KIAA1143 (KIAA1143), Chlorocebus sabaeus

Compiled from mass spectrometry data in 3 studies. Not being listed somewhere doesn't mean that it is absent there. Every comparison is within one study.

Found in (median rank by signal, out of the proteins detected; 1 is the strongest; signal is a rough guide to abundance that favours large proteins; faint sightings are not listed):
Vero E6 cells; rank 2700 of 6100 (1 study)
Vero E6 cells (Chlorocebus sabaeus with Severe acute respiratory syndrome coronavirus 2); rank 2900 of 5200 (2 studies, 2700 to 3200)
COS-7 cells; rank 5300 of 7900 (1 study)